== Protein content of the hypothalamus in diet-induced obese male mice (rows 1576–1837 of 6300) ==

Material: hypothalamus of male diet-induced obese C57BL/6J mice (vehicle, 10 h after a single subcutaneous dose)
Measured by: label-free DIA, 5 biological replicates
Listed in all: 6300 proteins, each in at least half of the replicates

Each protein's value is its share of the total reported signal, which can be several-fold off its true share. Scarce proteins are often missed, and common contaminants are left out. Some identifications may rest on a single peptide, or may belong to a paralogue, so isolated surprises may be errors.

Rab1a – Ras-related protein Rab-1A; 59 ppm
Denr – Density-regulated protein; 59 ppm
Hsdl1 – Inactive hydroxysteroid dehydrogenase-like protein 1; 59 ppm
Nfu1 – NFU1 iron-sulfur cluster scaffold homolog, mitochondrial; 59 ppm
Agpat3 – 1-acyl-sn-glycerol-3-phosphate acyltransferase gamma; 59 ppm
Cda – Cytidine deaminase; 58 ppm
Eif1 – Eukaryotic translation initiation factor 1; 58 ppm
Nrip2 – Nuclear receptor-interacting protein 2; 58 ppm
Pcbd2 – Pterin-4-alpha-carbinolamine dehydratase 2; 58 ppm
Ergic1 – Endoplasmic reticulum-Golgi intermediate compartment protein 1; 58 ppm
Gnpda1 – Glucosamine-6-phosphate deaminase 1; 58 ppm
Pmch – Pro-MCH; 58 ppm
Actr1a – Alpha-centractin; 58 ppm
Efr3b – Protein EFR3 homolog B; 58 ppm
Hnrnpc – Heterogeneous nuclear ribonucleoproteins C1/C2; 58 ppm
Elavl3 – ELAV-like protein 3; 58 ppm
Pym1 – Partner of Y14 and mago; 58 ppm
Psph – Phosphoserine phosphatase; 58 ppm
Ndufa3 – NADH dehydrogenase [ubiquinone] 1 alpha subcomplex subunit 3; 58 ppm
Taco1 – Translational activator of cytochrome c oxidase 1; 58 ppm
Hcn1 – Potassium/sodium hyperpolarization-activated cyclic nucleotide-gated channel 1; 58 ppm
Mfn2 – Mitofusin-2; 58 ppm
Cnpy2 – Protein canopy homolog 2; 58 ppm
C2cd4c – C2 calcium-dependent domain-containing protein 4C; 57 ppm
Prkca – Isoform of P20444, Protein kinase C; 57 ppm
Lonp1 – Lon protease homolog, mitochondrial; 57 ppm
Apeh – Acylamino-acid-releasing enzyme; 57 ppm
Gdpd1 – Lysophospholipase D GDPD1; 57 ppm
Chmp2a – Charged multivesicular body protein 2a; 57 ppm
Metap2 – Methionine aminopeptidase 2; 57 ppm
Uba3 – NEDD8-activating enzyme E1 catalytic subunit; 57 ppm
Preb – Guanine nucleotide-exchange factor SEC12; 57 ppm
Nono – Non-POU domain-containing octamer-binding protein; 57 ppm
Cit – Citron Rho-interacting kinase; 57 ppm
Crtc1 – CREB-regulated transcription coactivator 1; 57 ppm
Cep170b – Centrosomal protein of 170 kDa protein B; 57 ppm
Myh14 – Myosin-14; 57 ppm
Aldh1a1 – Aldehyde dehydrogenase 1A1; 57 ppm
Ptbp2 – Polypyrimidine tract-binding protein 2; 57 ppm
Cd82 – CD82 antigen; 57 ppm
Kpna1 – Importin subunit alpha-5; 56 ppm
Rbp1 – Retinol-binding protein 1; 56 ppm
Psma6 – Proteasome subunit alpha type-6; 56 ppm
Ganab – Neutral alpha-glucosidase AB; 56 ppm
Cep170 – Centrosomal protein of 170 kDa; 56 ppm
Map1s – Microtubule-associated protein 1S; 56 ppm
Mtdh – Protein LYRIC; 56 ppm
Kifbp – KIF-binding protein; 56 ppm
Alg2 – Alpha-1,3/1,6-mannosyltransferase ALG2; 56 ppm
Aarsd1 – Alanyl-tRNA editing protein Aarsd1; 56 ppm
Hcn2 – Potassium/sodium hyperpolarization-activated cyclic nucleotide-gated channel 2; 56 ppm
Naca – Nascent polypeptide-associated complex subunit alpha, muscle-specific form; 56 ppm
Prkcg – Protein kinase C gamma type; 56 ppm
Ogt – UDP-N-acetylglucosamine--peptide N-acetylglucosaminyltransferase 110 kDa subunit; 56 ppm
Eml2 – Echinoderm microtubule-associated protein-like 2; 56 ppm
Stk39 – STE20/SPS1-related proline-alanine-rich protein kinase; 56 ppm
Ak5 – Adenylate kinase isoenzyme 5; 56 ppm
Adprs – ADP-ribosylhydrolase ARH3; 56 ppm
Fyn – Tyrosine-protein kinase Fyn; 56 ppm
Rmdn3 – Regulator of microtubule dynamics protein 3; 56 ppm
Cyb5b – Cytochrome b5 type B; 56 ppm
Eif2s1 – Eukaryotic translation initiation factor 2 subunit 1; 55 ppm
Myo1d – Unconventional myosin-Id; 55 ppm
Gbe1 – 1,4-alpha-glucan-branching enzyme; 55 ppm
Obscn – Obscurin; 55 ppm
Gk – Glycerol kinase; 55 ppm
Pick1 – PRKCA-binding protein; 55 ppm
Rab27b – Ras-related protein Rab-27B; 55 ppm
Clpp – ATP-dependent Clp protease proteolytic subunit, mitochondrial; 55 ppm
Enah – Isoform of Q03173, Protein enabled homolog; 55 ppm
Sdr39u1 – Epimerase family protein SDR39U1; 55 ppm
Plpp3 – Phospholipid phosphatase 3; 55 ppm
Snx5 – Sorting nexin-5; 55 ppm
Mpi – Mannose-6-phosphate isomerase; 55 ppm
Tomm22 – Mitochondrial import receptor subunit TOM22 homolog; 55 ppm
H3-5/H3-3a – Histone H3.3C; 55 ppm
Ank1 – Ankyrin-1; 55 ppm
Fsd1 – Fibronectin type III and SPRY domain-containing protein 1; 55 ppm
Slc14a1 – Urea transporter 1; 55 ppm
Carmil2 – Capping protein, Arp2/3 and myosin-I linker protein 2; 55 ppm
Ces1c – Carboxylesterase 1C; 55 ppm
Haghl – Hydroxyacylglutathione hydrolase-like protein; 55 ppm
Clip1 – CAP-Gly domain-containing linker protein 1; 55 ppm
Calu – Calumenin; 55 ppm
Kcnq2 – Potassium voltage-gated channel subfamily KQT member 2; 55 ppm
Gprc5b – G-protein coupled receptor family C group 5 member B; 55 ppm
Rab30 – Ras-related protein Rab-30; 55 ppm
Rasgrf2 – Ras-specific guanine nucleotide-releasing factor 2; 55 ppm
Rftn2 – Raftlin-2; 54 ppm
Aldh1b1 – Aldehyde dehydrogenase X, mitochondrial; 54 ppm
Ddx17 – Probable ATP-dependent RNA helicase DDX17; 54 ppm
Cenpv – Centromere protein V; 54 ppm
Macf1 – Microtubule-actin cross-linking factor 1, isoforms 1/2/3/4; 54 ppm
Abhd10 – Palmitoyl-protein thioesterase ABHD10, mitochondrial; 54 ppm
Tsnax – Translin-associated protein X; 54 ppm
Mcu – Calcium uniporter protein, mitochondrial; 54 ppm
Pacsin2 – Protein kinase C and casein kinase substrate in neurons protein 2; 54 ppm
Smarca2 – SWI/SNF-related matrix-associated actin-dependent regulator of chromatin subfamily A member 2; 54 ppm
Lamp5 – Lysosome-associated membrane glycoprotein 5; 54 ppm
Clptm1 – Putative lipid scramblase CLPTM1; 54 ppm
Gabarapl1 – Gamma-aminobutyric acid receptor-associated protein-like 1; 54 ppm
Sf3b2 – Splicing factor 3B subunit 2; 54 ppm
Nfs1 – Cysteine desulfurase; 54 ppm
Map6d1 – MAP6 domain-containing protein 1; 54 ppm
Acadsb – Short/branched chain specific acyl-CoA dehydrogenase, mitochondrial; 54 ppm
Dag1 – Dystroglycan 1; 54 ppm
Cntn2 – Contactin-2; 54 ppm
Fermt2 – Fermitin family homolog 2; 54 ppm
Wdr77 – Methylosome protein WDR77; 54 ppm
Pspc1 – Paraspeckle component 1; 54 ppm
Rab6a – Ras-related protein Rab-6A; 54 ppm
Chmp5 – Charged multivesicular body protein 5; 54 ppm
H2az1/H2az2 – Histone H2A.Z; 54 ppm
Txndc5 – Thioredoxin domain-containing protein 5; 54 ppm
Nrxn3 – Neurexin-3; 54 ppm
Prnp – Major prion protein; 54 ppm
Gde1 – Glycerophosphodiester phosphodiesterase 1; 54 ppm
Psmd13 – 26S proteasome non-ATPase regulatory subunit 13; 54 ppm
Safb2 – Scaffold attachment factor B2; 54 ppm
Dlg3 – Disks large homolog 3; 54 ppm
Pip4k2b – Phosphatidylinositol 5-phosphate 4-kinase type-2 beta; 54 ppm
Gabrg2 – Gamma-aminobutyric acid receptor subunit gamma-2; 54 ppm
Cask – Peripheral plasma membrane protein CASK; 53 ppm
Slc30a9 – Proton-coupled zinc antiporter SLC30A9, mitochondrial; 53 ppm
Chl1 – Neural cell adhesion molecule L1-like protein; 53 ppm
Atad1 – Outer mitochondrial transmembrane helix translocase; 53 ppm
Ap3s1 – AP-3 complex subunit sigma-1; 53 ppm
Plcl2 – Inactive phospholipase C-like protein 2; 53 ppm
Nova1 – RNA-binding protein Nova-1; 53 ppm
Hnrnph3 – MCG11326, isoform CRA_a; 53 ppm
Eif3i – Eukaryotic translation initiation factor 3 subunit I; 53 ppm
Farp1 – FERM, ARHGEF and pleckstrin domain-containing protein 1; 53 ppm
Sec61b – Protein transport protein Sec61 subunit beta; 53 ppm
Sdhd – Succinate dehydrogenase [ubiquinone] cytochrome b small subunit, mitochondrial; 53 ppm
Lama5 – Laminin subunit alpha-5; 53 ppm
Klc2 – Isoform of O88448, Kinesin light chain 2; 53 ppm
Plxnb1 – Plexin-B1; 53 ppm
Rpl22l1 – Ribosomal protein eL22-like 1; 53 ppm
Scn1b – Sodium channel regulatory subunit beta-1; 53 ppm
Nedd4 – E3 ubiquitin-protein ligase NEDD4; 53 ppm
Serinc1 – Serine incorporator 1; 53 ppm
Pde4b – Protein Pde4b; 53 ppm
Fech – Ferrochelatase, mitochondrial; 53 ppm
Cdk16 – Cyclin-dependent kinase 16; 52 ppm
Psme1 – Proteasome activator complex subunit 1; 52 ppm
Pithd1 – PITH domain-containing protein 1; 52 ppm
Xpo7 – Exportin-7; 52 ppm
Ilf2 – Interleukin enhancer-binding factor 2; 52 ppm
Vps18 – Vacuolar protein sorting-associated protein 18 homolog; 52 ppm
Coasy – Bifunctional coenzyme A synthase; 52 ppm
Grpel1 – GrpE protein homolog 1, mitochondrial; 52 ppm
Emc4 – ER membrane protein complex subunit 4; 52 ppm
Psmd3 – 26S proteasome non-ATPase regulatory subunit 3; 52 ppm
Poglut1 – Protein O-glucosyltransferase 1; 52 ppm
Lrrc47 – Leucine-rich repeat-containing protein 47; 52 ppm
Prune2 – Protein prune homolog 2; 52 ppm
Pfdn4 – Isoform of Q3UWL8, Prefoldin subunit 4; 52 ppm
Prpsap2 – Phosphoribosyl pyrophosphate synthase-associated protein 2; 52 ppm
Srr – Serine racemase; 52 ppm
Sec14l2 – SEC14-like protein 2; 52 ppm
Clybl – Citramalyl-CoA lyase, mitochondrial; 52 ppm
Cyp46a1 – Cholesterol 24-hydroxylase; 52 ppm
Habp4 – Intracellular hyaluronan-binding protein 4; 52 ppm
Lrrc59 – Leucine-rich repeat-containing protein 59; 52 ppm
Ly75 – Lymphocyte antigen 75; 52 ppm
Fam210a – Protein FAM210A; 52 ppm
Tbca – Tubulin-specific chaperone A; 52 ppm
Ddost – Dolichyl-diphosphooligosaccharide--protein glycosyltransferase 48 kDa subunit; 52 ppm
Mff – Mitochondrial fission factor; 52 ppm
Clgn – Calmegin; 52 ppm
Trappc6b – Trafficking protein particle complex subunit 6B; 52 ppm
Slc16a1 – Monocarboxylate transporter 1; 52 ppm
Aspa – Aspartoacylase; 52 ppm
Mars1 – Methionine--tRNA ligase, cytoplasmic; 52 ppm
Igsf1 – Immunoglobulin superfamily member 1; 52 ppm
Afdn – Afadin; 51 ppm
Camk1 – Calcium/calmodulin-dependent protein kinase type 1; 51 ppm
Kcna1 – Potassium voltage-gated channel subfamily A member 1; 51 ppm
Plppr1 – Phospholipid phosphatase-related protein type 1; 51 ppm
Src – Proto-oncogene tyrosine-protein kinase Src; 51 ppm
Dynlrb1 – Dynein light chain roadblock-type 1; 51 ppm
Tecr – Very-long-chain enoyl-CoA reductase; 51 ppm
Flnb – Filamin-B; 51 ppm
Coro1b – Coronin-1B; 51 ppm
Mpdu1 – Mannose-P-dolichol utilization defect 1 protein; 51 ppm
Derl1 – Derlin-1; 51 ppm
Cops3 – COP9 signalosome complex subunit 3; 51 ppm
Ankle2 – Ankyrin repeat and LEM domain-containing protein 2; 51 ppm
Reep2 – Receptor expression-enhancing protein 2; 51 ppm
Srsf4 – Serine/arginine-rich splicing factor 4; 51 ppm
Tomm40 – Mitochondrial import receptor subunit TOM40 homolog; 51 ppm
Uba6 – Ubiquitin-like modifier-activating enzyme 6; 51 ppm
Camsap3 – Calmodulin-regulated spectrin-associated protein 3; 51 ppm
Mark1 – Serine/threonine-protein kinase MARK1; 51 ppm
Picalm – Phosphatidylinositol-binding clathrin assembly protein; 51 ppm
Gfra2 – GDNF family receptor alpha-2; 51 ppm
Aldh3b1 – Aldehyde dehydrogenase family 3 member B1; 51 ppm
Anxa2 – Annexin A2; 51 ppm
Creld1 – Protein disulfide isomerase Creld1; 51 ppm
Ppp2r2d – Serine/threonine-protein phosphatase 2A 55 kDa regulatory subunit B delta isoform; 51 ppm
B630019K06Rik – Protein B630019K06Rik; 51 ppm
Cds2 – Phosphatidate cytidylyltransferase 2; 51 ppm
Tm9sf4 – Transmembrane 9 superfamily member 4; 51 ppm
Bola1 – BolA-like protein 1; 51 ppm
Scai – Protein SCAI; 51 ppm
Copb1 – Coatomer subunit beta; 51 ppm
Sbf1 – Myotubularin-related protein 5; 51 ppm
Sugt1 – Protein SGT1 homolog; 51 ppm
Emb – Embigin; 50 ppm
Gm15440 – Protein Gm15440; 50 ppm
Trp53i11 – Tumor protein p53-inducible protein 11; 50 ppm
Aip – AH receptor-interacting protein; 50 ppm
Shroom2 – Protein Shroom2; 50 ppm
Mthfd1l – Monofunctional C1-tetrahydrofolate synthase, mitochondrial; 50 ppm
Reep1 – Receptor expression-enhancing protein 1; 50 ppm
Atp6v1g1 – V-type proton ATPase subunit G 1; 50 ppm
Slc39a6 – Zinc transporter ZIP6; 50 ppm
Padi2 – Protein-arginine deiminase type-2; 50 ppm
Piezo2 – Piezo-type mechanosensitive ion channel component 2; 50 ppm
Uck1 – Uridine-cytidine kinase 1; 50 ppm
Rnf214 – RING finger protein 214; 50 ppm
Kctd16 – BTB/POZ domain-containing protein KCTD16; 50 ppm
Abhd11 – sn-1-specific diacylglycerol lipase ABHD11; 50 ppm
Mtx3 – Protein Mtx3; 50 ppm
Gbas – Isoform of O55126, Glioblastoma amplified sequence; 50 ppm
Plppr3 – Phospholipid phosphatase-related protein type 3; 50 ppm
Slc25a46 – Mitochondrial outer membrane protein SLC25A46; 50 ppm
Rcn1 – Reticulocalbin-1; 49 ppm
Clvs1 – Clavesin-1; 49 ppm
Dab2ip – Disabled homolog 2-interacting protein; 49 ppm
Acsl1 – Long-chain-fatty-acid--CoA ligase 1; 49 ppm
Pls3 – Plastin-3; 49 ppm
Arpin – Arpin; 49 ppm
Gpc1 – Glypican-1; 49 ppm
Brsk1 – Serine/threonine-protein kinase BRSK1; 49 ppm
Cpt1a – Carnitine O-palmitoyltransferase 1, liver isoform; 49 ppm
Armt1 – Damage-control phosphatase ARMT1; 49 ppm
Pnck – Calcium/calmodulin-dependent protein kinase type 1B; 49 ppm
Agl – Protein Agl; 49 ppm
Gpsm1 – G-protein-signaling modulator 1; 49 ppm
Myg1 – MYG1 exonuclease; 49 ppm
Nudt21 – Cleavage and polyadenylation specificity factor subunit 5; 49 ppm
Etf1 – Eukaryotic peptide chain release factor subunit 1; 49 ppm
Mblac2 – Acyl-coenzyme A thioesterase MBLAC2; 49 ppm
Nudt2 – Bis(5'-nucleosyl)-tetraphosphatase [asymmetrical]; 49 ppm
Mpp2 – MAGUK p55 subfamily member 2; 49 ppm
Eps15l1 – Epidermal growth factor receptor substrate 15-like 1; 49 ppm
Naa15 – N-alpha-acetyltransferase 15, NatA auxiliary subunit; 49 ppm
Ak2 – Adenylate kinase 2, mitochondrial; 48 ppm
Gart – Trifunctional purine biosynthetic protein adenosine-3; 48 ppm
Nbea – Neurobeachin; 48 ppm
Pdk3 – [Pyruvate dehydrogenase (acetyl-transferring)] kinase isozyme 3, mitochondrial; 48 ppm
Tpm2 – Tropomyosin beta chain; 48 ppm
Gnpda2 – Glucosamine-6-phosphate deaminase 2; 48 ppm
Sub1 – Activated RNA polymerase II transcriptional coactivator p15; 48 ppm
Arap3 – Arf-GAP with Rho-GAP domain, ANK repeat and PH domain-containing protein 3; 48 ppm
Htt – Huntingtin; 48 ppm
Dcaf7 – DDB1- and CUL4-associated factor 7; 48 ppm
Ppp2r5d – Protein Ppp2r5d; 48 ppm
Kctd12 – BTB/POZ domain-containing protein KCTD12; 48 ppm
Aldh4a1 – Delta-1-pyrroline-5-carboxylate dehydrogenase, mitochondrial; 48 ppm
Slc25a31 – ADP/ATP translocase 4; 48 ppm